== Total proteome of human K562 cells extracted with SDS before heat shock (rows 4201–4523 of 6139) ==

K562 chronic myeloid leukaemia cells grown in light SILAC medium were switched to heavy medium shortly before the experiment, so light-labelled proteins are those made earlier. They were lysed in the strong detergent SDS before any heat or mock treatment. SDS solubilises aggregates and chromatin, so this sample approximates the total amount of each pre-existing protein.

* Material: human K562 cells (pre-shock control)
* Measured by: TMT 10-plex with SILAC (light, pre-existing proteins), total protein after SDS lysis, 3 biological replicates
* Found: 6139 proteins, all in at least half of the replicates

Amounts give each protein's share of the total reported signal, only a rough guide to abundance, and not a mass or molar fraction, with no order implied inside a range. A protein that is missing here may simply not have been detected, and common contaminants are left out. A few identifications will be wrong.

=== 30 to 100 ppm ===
Gene name	Name
BAG3	BAG family molecular chaperone regulator 3
CASP9	Caspase-9
CUTC	Copper homeostasis protein cutC homolog
F11	Coagulation factor XI
FCHO1	F-BAR domain only protein 1
FRRS1	Ferric-chelate reductase 1
L3HYPDH	Trans-3-hydroxy-L-proline dehydratase
MAP7D3	MAP7 domain-containing protein 3
RABEPK	Rab9 effector protein with kelch motifs
RUNX1	Runt-related transcription factor 1
SPDL1	Protein Spindly
SUV39H1	Histone-lysine N-methyltransferase SUV39H1
TMEM159	Promethin
TTC21B	Tetratricopeptide repeat protein 21B
TXNDC12	Thioredoxin domain-containing protein 12
WDFY1	WD repeat and FYVE domain-containing protein 1

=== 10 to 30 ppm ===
Gene name	Description
ACTR1B	Beta-centractin
ADAM17	Disintegrin and metalloproteinase domain-containing protein 17
ALDH1L2	Mitochondrial 10-formyltetrahydrofolate dehydrogenase
ALG2	Alpha-1,3/1,6-mannosyltransferase ALG2
ALG9	Mannosyltransferase
ALKBH2	DNA oxidative demethylase ALKBH2
ALKBH4	Alpha-ketoglutarate-dependent dioxygenase alkB homolog 4
ANO6	Anoctamin-6
APOBEC3B	DNA dC->dU-editing enzyme APOBEC-3B
APOL2	Apolipoprotein L2
APOO	MICOS complex subunit MIC26
ARL3	ADP-ribosylation factor-like protein 3
ARL6IP4	ADP-ribosylation factor-like protein 6-interacting protein 4
ARMC10	Armadillo repeat-containing protein 10
ATG2A	Autophagy-related protein 2 homolog A
ATG9A	Autophagy-related protein 9A
ATRX	Transcriptional regulator ATRX
B2M	Beta-2-microglobulin
BLOC1S5	Biogenesis of lysosome-related organelles complex 1 subunit 5
BLTP3B	Bridge-like lipid transfer protein family member 3B
BRD7	Bromodomain-containing protein 7
BRF1	BRF1 homolog, subunit of RNA polymerase III transcription initiation factor IIIB (S. cerevisiae), isoform CRA_d
BSDC1	BSD domain-containing protein 1
BUB1	Mitotic checkpoint serine/threonine-protein kinase BUB1
C12ORF43	Chromosome 12 open reading frame 43, isoform CRA_a
C17ORF75	Protein Njmu-R1
C1orf52	UPF0690 protein C1orf52
C3orf33	Protein C3orf33
CANT1	Soluble calcium-activated nucleotidase 1
CCDC102A	Coiled-coil domain-containing protein 102A
CCDC127	Coiled-coil domain-containing protein 127
CCDC90B	Coiled-coil domain-containing protein 90B, mitochondrial
CCDC97	Coiled-coil domain-containing protein 97
CDC20	Cell division cycle protein 20 homolog
CDC37L1	Hsp90 co-chaperone Cdc37-like 1
CEP152	Centrosomal protein of 152 kDa
CEP250	Centrosome-associated protein CEP250
CERS2	Ceramide synthase 2
CETN3	Centrin-3
CFAP36	Cilia- and flagella-associated protein 36
CFB	Complement factor B
CHD8	Chromodomain-helicase-DNA-binding protein 8
CIAO2A	Cytosolic iron-sulfur assembly component 2A
CMPK2	UMP-CMP kinase 2, mitochondrial
CNOT6L	CCR4-NOT transcription complex subunit 6-like
COG8	Conserved oligomeric Golgi complex subunit 8
COL18A1	Collagen alpha-1(XVIII) chain
COMMD1	COMM domain-containing protein 1
COMMD2	COMM domain-containing protein 2
COMMD9	COMM domain-containing protein 9
COMTD1	Catechol O-methyltransferase domain-containing protein 1
COQ9	Ubiquinone biosynthesis protein COQ9, mitochondrial
CPQ	Carboxypeptidase Q
CRACR2A	EF-hand calcium-binding domain-containing protein 4B
CRAT	Carnitine O-acetyltransferase
CRBN	Protein cereblon
CSPP1	Centrosome and spindle pole-associated protein 1
CTSC	Dipeptidyl peptidase 1
CTSH	Pro-cathepsin H
CYB5R4	Cytochrome b5 reductase 4
CYBC1	Cytochrome b-245 chaperone 1
DBI	Acyl-CoA-binding protein
DCAF6	DDB1- and CUL4-associated factor 6
DCP2	m7GpppN-mRNA hydrolase
DCTPP1	dCTP pyrophosphatase 1
DDHD2	Triacylglycerol hydrolase DDHD2
DDX59	Probable ATP-dependent RNA helicase DDX59
DENND4A	C-myc promoter-binding protein
DGKZ	Diacylglycerol kinase zeta
DGUOK	Deoxyguanosine kinase, mitochondrial
DLGAP4	Discs, large (Drosophila) homolog-associated protein 4, isoform CRA_b
DMAC2L	ATP synthase subunit s, mitochondrial
DNAJC16	DnaJ (Hsp40) homolog, subfamily C, member 16, isoform CRA_a
DNAJC17	DnaJ homolog subfamily C member 17
DPCD	Protein DPCD
DPH7	Diphthine methyltransferase
DYNLL2	Dynein light chain 2, cytoplasmic
ECT2	Protein ECT2
EIF1AD	Probable RNA-binding protein EIF1AD
EIF4ENIF1	Eukaryotic translation initiation factor 4E transporter
EPC2	Enhancer of polycomb homolog 2
ERCC5	DNA repair protein-complementing XP-G cells
ERGIC1	Endoplasmic reticulum-Golgi intermediate compartment protein 1
FAHD2A	Oxaloacetate tautomerase FAHD2A, mitochondrial
FAM120B	Constitutive coactivator of peroxisome proliferator-activated receptor gamma
FAM83D	Chromosome 20 open reading frame 129
FASTKD1	FAST kinase domain-containing protein 1, mitochondrial
FBXO6	F-box only protein 6
FCF1	Chromosome 14 open reading frame 111, isoform CRA_a
FGL2	Fibroleukin
FIGNL1	Fidgetin-like protein 1
FKBP1A	Peptidyl-prolyl cis-trans isomerase
FLCN	Folliculin
FOXK2	Forkhead box protein K2
GALNT1	Polypeptide N-acetylgalactosaminyltransferase 1
GFUS	GDP-L-fucose synthase
GGA3	ADP-ribosylation factor-binding protein GGA3
GINS1	DNA replication complex GINS protein PSF1
GLE1	mRNA export factor GLE1
GMEB1	Glucocorticoid modulatory element-binding protein 1
GPALPP1	GPALPP motifs-containing protein 1
GPR89A	Golgi pH regulator A
GPRIN1	G protein-regulated inducer of neurite outgrowth 1
GSTCD	Glutathione S-transferase C-terminal domain-containing protein
GTF2A1	Transcription initiation factor IIA subunit 1
GTF3C2	General transcription factor 3C polypeptide 2
GULP1	PTB domain-containing engulfment adapter protein 1
HDHD3	Haloacid dehalogenase-like hydrolase domain-containing protein 3
HELLS	Helicase, lymphoid-specific, isoform CRA_b
ITPR1	Inositol 1,4,5-trisphosphate-gated calcium channel ITPR1
KDM1B	Lysine-specific histone demethylase 2
KIAA0101	PCNA-associated factor
KIAA0319L	Dyslexia-associated protein KIAA0319-like protein
KIAA0513	Uncharacterized protein KIAA0513
KIF13B	Kinesin-like protein KIF13B
KRAS	GTPase KRas
LCP2	Lymphocyte cytosolic protein 2
LMAN2L	VIP36-like protein
LMF2	Lipase maturation factor 2
LRRC41	Leucine-rich repeat-containing protein 41
LRRC7	Leucine-rich repeat-containing protein 7
LRRCC1	Leucine-rich repeat and coiled-coil domain-containing protein 1
LYRM7	Complex III assembly factor LYRM7
LZTR1	Leucine-zipper-like transcriptional regulator 1
MAN2A1	Alpha-mannosidase 2
MAPK8	Mitogen-activated protein kinase 8
MAPK9	Mitogen-activated protein kinase 9
MBD1	Methyl-CpG-binding domain protein 1
MCRS1	Microspherule protein 1
MED18	Mediator of RNA polymerase II transcription subunit 18
MED25	Mediator of RNA polymerase II transcription subunit 25
METTL10	Protein-lysine N-methyltransferase METTL10
METTL2B	tRNA N(3)-cytidine methyltransferase METTL2B
MICAL1	[F-actin]-monooxygenase MICAL1
MKRN1	E3 ubiquitin-protein ligase makorin-1
MLF2	Myeloid leukemia factor 2
MOB3A	MOB kinase activator 3A
MON1B	Vacuolar fusion protein MON1 homolog B
MOSPD2	Motile sperm domain-containing protein 2
MPRIP	Myosin phosphatase Rho-interacting protein
MRGBP	MRG/MORF4L-binding protein
MRM3	rRNA methyltransferase 3, mitochondrial
MRPL20	Large ribosomal subunit protein bL20m
MRPL41	Large ribosomal subunit protein mL41
MRPL54	Large ribosomal subunit protein mL54
MRPS25	Small ribosomal subunit protein mS25
MST1	Hepatocyte growth factor-like protein
MTFR2	Mitochondrial fission regulator 2
MTMR6	Phosphatidylinositol-3,5-bisphosphate 3-phosphatase MTMR6
N4BP1	NEDD4-binding protein 1
NAA35	N-alpha-acetyltransferase 35, NatC auxiliary subunit
NAB2	NGFI-A-binding protein 2
NADK	NAD kinase
NCOA3	Nuclear receptor coactivator 3
NCOA7	Nuclear receptor coactivator 7
NDUFAF1	Complex I intermediate-associated protein 30, mitochondrial
NDUFB7	NADH dehydrogenase [ubiquinone] 1 beta subcomplex subunit 7
NDUFS5	NADH dehydrogenase [ubiquinone] iron-sulfur protein 5
NEDD4	E3 ubiquitin-protein ligase NEDD4
NFAT5	Nuclear factor of activated T-cells 5
NFKBIB	NF-kappa-B inhibitor beta
NFYB	Nuclear transcription factor Y subunit beta
NHEJ1	Non-homologous end-joining factor 1
NHSL3	NHS-like protein 3
NIT1	Deaminated glutathione amidase
NME3	Nucleoside diphosphate kinase 3
NNMT	Nicotinamide N-methyltransferase
NOP9	Nucleolar protein 9
NPC1	NPC intracellular cholesterol transporter 1
NR2C2	Nuclear receptor subfamily 2 group C member 2
NUBP1	Cytosolic Fe-S cluster assembly factor NUBP1
NUFIP1	FMR1-interacting protein NUFIP1
NUMB	Protein numb homolog
NUS1	Dehydrodolichyl diphosphate synthase complex subunit NUS1
OBI1	ORC ubiquitin ligase 1
OTUD5	OTU domain-containing protein 5
PANX1	Pannexin-1
PARL	Presenilin-associated rhomboid-like protein, mitochondrial
PBXIP1	Pre-B-cell leukemia transcription factor-interacting protein 1
PCBD1	Pterin-4-alpha-carbinolamine dehydratase
PCCA	Propionyl-CoA carboxylase alpha chain, mitochondrial
PEA15	Astrocytic phosphoprotein PEA-15
PEX11B	Peroxisomal membrane protein 11B
PHLDB1	Pleckstrin homology-like domain family B member 1
PIK3C2A	Phosphatidylinositol 4-phosphate 3-kinase C2 domain-containing subunit alpha
PIKFYVE	1-phosphatidylinositol 3-phosphate 5-kinase
PISD	Phosphatidylserine decarboxylase proenzyme, mitochondrial
PKMYT1	Membrane-associated tyrosine- and threonine-specific cdc2-inhibitory kinase
PLCL1	Inactive phospholipase C-like protein 1
POLG	DNA polymerase subunit gamma-1
POLG2	DNA polymerase subunit gamma-2
PPP1R2	Protein phosphatase inhibitor 2
PRKAB1	5'-AMP-activated protein kinase subunit beta-1
PRPS2	Ribose-phosphate pyrophosphokinase 2
PRRC2B	Protein PRRC2B
PRSS21	Testisin
PSMG3	Proteasome assembly chaperone 3
PSMG4	Proteasome assembly chaperone 4
PTPN9	Tyrosine-protein phosphatase non-receptor type 9
PURB	Transcriptional regulator protein Pur-beta
PUS10	tRNA pseudouridine synthase Pus10
PWWP2A	PWWP domain-containing protein 2A
RABIF	Guanine nucleotide exchange factor MSS4
RABL3	Rab-like protein 3
RAD1	Cell cycle checkpoint protein RAD1
RAP1GAP	RAP1, GTPase activating protein 1, isoform CRA_e
RASA1	Ras GTPase-activating protein 1
RBSN	Rabenosyn-5
RDH10	Retinol dehydrogenase 10
REEP4	Receptor expression-enhancing protein
RERE	Arginine-glutamic acid dipeptide repeats protein
RETSAT	All-trans-retinol 13,14-reductase
REXO1	RNA exonuclease 1 homolog
RFK	Riboflavin kinase
RMI1	RecQ-mediated genome instability protein 1
RNASEL	2-5A-dependent ribonuclease
RPE	Ribulose-phosphate 3-epimerase
RPS6KC1	Ribosomal protein S6 kinase delta-1
RPUSD4	Pseudouridylate synthase RPUSD4, mitochondrial
SAP130	Histone deacetylase complex subunit SAP130
SCO1	Protein SCO1 homolog, mitochondrial
SCRN2	Secernin-2
SEPSECS	O-phosphoseryl-tRNA(Sec) selenium transferase
SGO1	Shugoshin 1
SIGMAR1	Sigma non-opioid intracellular receptor 1
SIRT2	NAD-dependent protein deacetylase sirtuin-2
SIRT5	NAD-dependent protein deacylase sirtuin-5, mitochondrial
SLC12A4	Solute carrier family 12 member 4
SLC26A6	Solute carrier family 26 member 6
SLC30A5	Zinc transporter 5
SLC39A14	Metal cation symporter ZIP14
SLC5A6	Sodium-dependent multivitamin transporter
SMAD2	Mothers against decapentaplegic homolog 2
SMG5	Nonsense-mediated mRNA decay factor SMG5
SNRNP27	U4/U6.U5 small nuclear ribonucleoprotein 27 kDa protein
SNX11	Sorting nexin-11
SPTBN2	Spectrin beta chain, non-erythrocytic 2
STAG1	Cohesin subunit SA-1
STARD3	StAR-related lipid transfer protein 3
STAT6	Signal transducer and activator of transcription 6
STRIP2	Striatin-interacting protein 2
STX6	Syntaxin-6
SYNJ2	Synaptojanin-2
TAF1	Transcription initiation factor TFIID subunit 1
TAF4	Transcription initiation factor TFIID subunit 4
TAMM41	Phosphatidate cytidylyltransferase, mitochondrial
TBP	TATA-box-binding protein
TCF20	Transcription factor 20
TCF3	Transcription factor E2-alpha
TDRD3	Tudor domain-containing protein 3
TEC	Tyrosine-protein kinase Tec
TEX2	Testis-expressed sequence 2 protein
THEM4	Acyl-coenzyme A thioesterase THEM4
TLCD4	TLC domain-containing protein 4
TMED3	Transmembrane emp24 domain-containing protein 3
TMED8	Protein TMED8
TMEM11	Transmembrane protein 11, mitochondrial
TMEM181	Transmembrane protein 181
TMEM41A	Transmembrane protein 41A
TMEM87A	Transmembrane protein 87A
TMEM97	Transmembrane protein 97
TNFRSF10A	Tumor necrosis factor receptor superfamily member 10A
TNIK	TRAF2 and NCK-interacting protein kinase
TP53I3	Quinone oxidoreductase PIG3
TPD52L1	Tumor protein D53
TPRKB	EKC/KEOPS complex subunit TPRKB
TRAF4	TNF receptor-associated factor 4
TRAPPC10	Trafficking protein particle complex subunit 10
TRIM27	Zinc finger protein RFP
TRIT1	tRNA dimethylallyltransferase
TRMU	Mitochondrial tRNA-specific 2-thiouridylase 1
TSC22D4	TSC22 domain family protein 4
TSEN2	tRNA-splicing endonuclease subunit Sen2
TSEN34	tRNA-splicing endonuclease subunit Sen34
TSR3	18S rRNA aminocarboxypropyltransferase
TTC14	Tetratricopeptide repeat protein 14
TTC33	Tetratricopeptide repeat protein 33
TUBB2A	Tubulin beta-2A chain
TUSC3	Tumor suppressor candidate 3
TYW1	S-adenosyl-L-methionine-dependent tRNA 4-demethylwyosine synthase TYW1
UBE2G1	Ubiquitin-conjugating enzyme E2 G1
UNC119B	Protein unc-119 homolog B
UPRT	Uncharacterized protein
USP20	Ubiquitin carboxyl-terminal hydrolase 20
USP4	Ubiquitin carboxyl-terminal hydrolase 4
UXT	Protein UXT
VEZF1	Vascular endothelial zinc finger 1
VPS13A	Intermembrane lipid transfer protein VPS13A
VPS13D	Intermembrane lipid transfer protein VPS13D
VPS8	Vacuolar protein sorting-associated protein 8 homolog
VRK3	Serine/threonine-protein kinase VRK3
WAC	WW domain-containing adapter protein with coiled-coil
WBP4	WW domain-binding protein 4
WDR59	GATOR2 complex protein WDR59
XIAP	E3 ubiquitin-protein ligase XIAP
XPNPEP3	Xaa-Pro aminopeptidase 3
YEATS2	YEATS domain-containing protein 2
ZFPL1	Zinc finger protein-like 1
ZFYVE21	Zinc finger FYVE domain-containing protein 21
ZKSCAN8	Zinc finger protein with KRAB and SCAN domains 8
ZNF106	Zinc finger protein 106
ZNF579	Zinc finger protein 579
ZNF629	Zinc finger protein 629
ZNF706	Zinc finger protein 706
ZNF787	Zinc finger protein 787
ZYG11B	Protein zyg-11 homolog B
ZZEF1	Zinc finger ZZ-type and EF-hand domain-containing protein 1